Title: Protein composition of human bronchoalveolar lavage fluid depleted of abundant plasma proteins [1-362 of 725]

Cell-free bronchoalveolar lavage fluid was collected from healthy controls and from people with newly diagnosed pulmonary sarcoidosis, some of whose disease later progressed. Sarcoidosis is an immune-mediated disease of unknown cause in which granulomas form, most often in the lung. After the cells were removed, the fluid was concentrated and passed over an antibody column that removes 14 of the most abundant plasma proteins, including albumin, immunoglobulins and transferrin, so that less abundant proteins could be measured.

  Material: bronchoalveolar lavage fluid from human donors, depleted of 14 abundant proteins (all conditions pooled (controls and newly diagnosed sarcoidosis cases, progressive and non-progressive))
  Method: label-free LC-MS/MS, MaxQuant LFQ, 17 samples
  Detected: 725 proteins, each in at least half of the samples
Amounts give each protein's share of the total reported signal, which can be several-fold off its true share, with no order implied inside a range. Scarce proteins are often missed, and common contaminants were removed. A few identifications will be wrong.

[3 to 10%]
  ALB
  CP
  GC
  IGHA1
  PIGR

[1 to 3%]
  ACTG1
  ANXA5
  CFB
  DMBT1
  GSTP1
  HPX
  IGHG1
  LGALS3BP
  SCGB1A1
  SELENBP1
  SERPINA3
  SERPINC1
  SERPING1
  SFTPD
  TF
  TPI1

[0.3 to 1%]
  A1BG
  A2M
  AGT
  AKR1A1
  ALDH3A1
  ANXA1
  ANXA2/ANXA2P2
  ANXA3
  C3
  C4A
  CAPS
  CD163
  CD44
  CD55
  ENO1
  F2
  FBP1
  GSN
  GSTA2
  HSPA1B/HSPA1A
  HSPA8
  ICAM1
  IGKC
  IGLC3/IGLC2
  ITIH2
  LRG1
  LTA4H
  MDH1
  MUC5B
  PEBP1
  PGK1
  PPIA
  SERPINA1
  SERPINF1
  TALDO1
  YWHAZ

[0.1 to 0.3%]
  ACE
  ADH7
  AFM
  AHSG
  ALCAM
  ALDH1A1
  ALDOA
  AMBP
  AMY2B/AMY2A
  ANXA4
  AZGP1
  BPIFB1
  C7
  CA2
  CFI
  CHI3L1
  CLIC1
  CNTN6
  COTL1
  CST3
  CTSD
  CTSH
  DDAH1
  ESD
  FCGBP
  GDI2
  GOT1
  GPRC5A
  GSS
  GSTO1
  HP
  HSPA5
  IGHG2
  IGHG3
  IGHM
  IGHV3-20/IGHV3-9
  ITIH1
  KNG1
  LCP1
  LUM
  MRC1
  MUC1
  MUC5AC
  NPC2
  PEBP4
  PFN1
  PGD
  PRDX1
  RBP4
  S100A8
  SERPINB1
  SFTPA1/SFTPA2
  SIRPA
  SUSD2
  UBA1
  UBC/UBB/RPS27A
  YWHAE

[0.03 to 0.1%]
  ACTN4
  AKR1B1
  ALDH2
  ALDH3B1
  APCS
  APEH
  APOA1
  APOA4
  APOE
  APOH
  ARHGDIB
  AXL
  B2M
  BST1
  BTD
  C1S
  C5
  C6
  C9
  CA1
  CAPG
  CD14
  CD9
  CES1
  CFL1
  CHIT1
  CLU
  CNDP2
  CNTN1
  CPPED1
  CROCC
  CRTAC1
  CSTB
  CTSB
  CTSC
  DPP3
  DPP4
  EFEMP1
  EPS8L2
  EZR
  FABP4
  FABP5
  FCGR3A/FCGR3B
  FLNA
  FTH1
  FTL
  GALM
  GAPDH
  GDI1
  GLO1
  GLOD4
  GNS
  GPI
  GSR
  HSP90AA1
  IDH1
  IGFALS
  IGKV3-11/IGKV3D-11
  IGKV3-15/IGKV3-7/IGKV3D-7
  IGKV3-20
  IGLL5/IGLC1
  ITIH4
  JCHAIN
  KLK11
  LCN2
  LDHB
  LEG1
  LGALS3
  LRP1
  LTF
  LYZ
  MAT2B
  MSN
  MUC16
  NAPSA
  NME2/NME2P1/NME1
  NPEPPS
  NTM
  PARK7
  PDCD6IP
  PDIA3
  PEPD
  PGAM1/PGAM4
  PGC
  PGLS
  PGLYRP2
  PGM1
  PLXND1
  PRDX5
  PROM1
  PRSS8
  PSMA1
  PSMA3
  PSMA5
  PSMA6
  PSMA7
  PSMB2
  PTGDS
  QDPR
  RNH1
  RNPEP
  SDCBP
  SERPINA6
  SERPINA7
  SERPINB6
  SERPIND1
  SERPINF2
  SFN
  SFTPB
  SOD1
  SPINT1
  STOM
  TKT
  TPPP3
  TTR
  TXNRD1
  VSIG4
  WDR1
  YWHAB
  YWHAG
  YWHAH

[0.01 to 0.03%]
  ABHD14B
  ACO1
  ACTN1
  ADH5
  AHCY
  AK1
  AKR1C1
  AKR1C2
  ALDH9A1
  ALPL
  ARHGDIA
  ATRN
  BCAM
  C11orf54
  C1QB
  C1QC
  CAPZB
  CBR1
  CBR3
  CD59
  CFH
  CFHR2
  CFP
  CLEC3B
  CLIC6
  CPN1
  CPN2
  CST6
  CTSS
  CTSZ
  DNASE2
  DPEP2
  DPP7
  Complement C2 (E7ETN3)
  EEF1A1P5/EEF1A1/EEF1A2
  EHD4
  EML2
  ENO2
  F11R
  FAH
  FBP2
  FDPS
  FGA
  FGB
  FGG
  FLNB
  FN1
  FOLR1
  GAA
  GALNT5
  GGCT
  GNAS/GNAL
  GPX3
  HABP2
  HAGH
  HBA1
  HBB
  HEXA
  HEXB
  HLA-DRB1
  HSPH1
  IGHV3-15
  IGKV2-30
  IGLV3-21/IGLV3-9/IGLV3-12
  IGLV8-61
  IL6ST
  IMPA1
  LDHA
  LPO
  LXN
  MIF
  MSLN
  MUC4
  NAGLU
  NANS
  NAXE
  NECTIN2
  NEO1
  NQO2
  NRP2
  NUTF2
  OSCAR
  P4HB
  PDIA4
  PKM
  PLS3
  PLXDC2
  PODXL
  PROCR
  PROS1
  PSMA2
  PSMA4
  PSMB1
  PSMB10
  PSMB4
  PSMB6
  PSMB9
  PTPRF
  PTPRJ
  PTPRS
  PVR
  QPRT
  QSOX1
  RAC1/RAC3
  S100A11
  S100A6
  SCRN1
  SH3BGRL
  SH3BGRL3
  SIRPB1
  SLC44A2
  SMIM22
  SOD3
  TCN1
  TGFBI
  TMC5
  TP53I3
  TPM3
  TUBA1B
  TUBB4B/TUBB4A
  TXNDC17
  TYMP
  UBE2V1
  VCL
  WARS1
  XPNPEP1
  YWHAQ

Airway and alveolar secretory proteins rank near the top, including the polymeric immunoglobulin receptor with IgA, uteroglobin from club cells, surfactant protein D, mucin-5B and DMBT1. Albumin, transferrin and IgA still rank high, which shows that depletion of abundant plasma proteins was incomplete, so their positions say more about how well the column worked than about lung biology. Intracellular enzymes such as triosephosphate isomerase and glutathione S-transferases probably come from lysed epithelial and immune cells.